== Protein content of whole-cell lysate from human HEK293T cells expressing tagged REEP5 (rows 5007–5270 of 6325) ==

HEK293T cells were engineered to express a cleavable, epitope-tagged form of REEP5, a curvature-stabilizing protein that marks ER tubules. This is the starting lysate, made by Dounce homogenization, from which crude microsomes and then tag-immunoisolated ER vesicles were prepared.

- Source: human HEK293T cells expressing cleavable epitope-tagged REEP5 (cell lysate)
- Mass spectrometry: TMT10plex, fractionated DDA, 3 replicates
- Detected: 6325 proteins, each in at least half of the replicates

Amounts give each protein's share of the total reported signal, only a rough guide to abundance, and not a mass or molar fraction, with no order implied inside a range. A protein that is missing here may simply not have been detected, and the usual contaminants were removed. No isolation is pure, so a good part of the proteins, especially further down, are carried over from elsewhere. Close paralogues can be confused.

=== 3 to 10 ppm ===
- AAMDC
- ABCA2
- ACSL6
- ADAMTS1
- ADCY6
- ADGRL2
- AMMECR1L
- AMOTL1
- ARHGAP22
- ARL15
- ARL6IP4
- ARNT
- ASAH1
- ASXL2
- ATG5
- ATP11A
- ATP13A3
- AZI2
- B4GALT5
- BABAM1
- BACH1
- BBS9
- BLOC1S3
- BLOC1S4
- BMP2K
- BMPR2
- BSDC1
- C1GALT1
- CARMIL1
- CASKIN2
- CASP2
- CASP7
- CBLL1
- CBX2
- CCDC61
- CCNC
- CD109
- CDK5RAP1
- CDS2
- CES2
- CHPF
- CHRNA5
- CHTOP
- CLCN2
- CLCN4
- CNOT7
- CNOT9
- CNPY4
- COL14A1
- CYB5R4
- CYTH1
- DCBLD1
- DCP2
- DCTN4
- DDX28
- DECR1
- DHDDS
- DNAJC18
- DNPEP
- E2F6
- EBF3
- EDEM1
- EDEM2
- EGLN1
- EPHA3
- EXTL3
- FAR2
- FBRS
- FGD6
- FNTB
- FOXP4
- FRS2
- FUT8
- GANC
- GDPGP1
- GIT2
- GLCE
- GLI3
- GNL1
- GPR107
- GRK5
- GTSE1
- H6PD
- HAUS1
- HEATR5A
- HEXIM2
- HGH1
- HPS3
- HPS5
- HS1BP3
- HSF1
- IKBKG
- IMP3
- IMPA1
- ING1
- INPP4A
- INTS10
- IPO13
- ISCA2
- ITGA4
- ITGB1BP1
- KCMF1
- KCNQ5
- KDM4A
- KIAA1217
- KLHL21
- LAMA1
- LENG1
- LRCH1
- LRIF1
- LRWD1
- MAGI1
- MAPKAP1
- MBOAT2
- MCF2L
- MEIS1
- METTL17
- MFSD8
- MGST1
- MIER3
- MKRN1
- MLF1
- MLLT10
- MORF4L2
- MPHOSPH9
- MTFR2
- MTG1
- MTMR2
- MTRF1
- MTRR
- MYCBP
- MYNN
- MYO5C
- NAGK
- NCOA3
- NDEL1
- NDST1
- NFATC2IP
- NID2
- NKAPD1
- NME7
- NQO1
- NRP1
- NSD3
- NTHL1
- NXN
- OSER1
- PAWR
- PGM2L1
- PHC1
- PHF20
- PHF21A
- PIAS1
- PICK1
- PIGN
- PKN3
- PLD1
- PNPLA2
- POP7
- PRELID3B
- PRKRIP1
- PRUNE1
- PTCD1
- PTPRU
- R3HDM2
- RAB28
- RALGAPA2
- RBX1
- RING1
- RNF168
- RSBN1L
- RXYLT1
- S100A11
- SAMD1
- SCD5
- SEC11A
- SEMA7A
- SEZ6L2
- SH3BGRL2
- SH3D19
- SH3GL3
- SHPRH
- SIRT6
- SLC23A2
- SLC26A11
- SLC35B2
- SLC38A2
- SLC9A1
- SLC9A6
- SMARCAL1
- SMURF1
- SMYD4
- SPAG7
- SPICE1
- SPIDR
- SPOP
- SSBP4
- ST7L
- STX2
- SYBU
- TAF5
- TAF5L
- TCHP
- TECPR1
- TEP1
- TEX30
- TFE3
- TFPT
- THTPA
- TMCC2
- TMED1
- TMEM63B
- TMEM94
- TMOD2
- TMTC2
- TMTC4
- TMUB2
- TNS3
- TPBG
- TPGS1
- TRAF3IP1
- TRIM32
- TRIM9
- TSC22D1
- TSC22D2
- TSC22D3
- TTC31
- UBE2H
- UBL7
- UBXN2A
- UGT8
- UHRF2
- UROD
- VAV2
- VPS13B
- WAC
- WDR13
- WDR89
- WHAMM
- XXYLT1
- YOD1
- ZBTB14
- ZBTB43
- ZBTB48
- ZC3H10
- ZC3H8
- ZDBF2
- ZFP1
- ZGRF1
- ZMYM6
- ZNF121
- ZNF146
- ZNF260
- ZNF28
- ZNF317
- ZNF45
- ZNF451
- ZNF48
- ZNF594
- ZNF611
- ZNF644
- ZNF770
- ZNF888
- ZSCAN29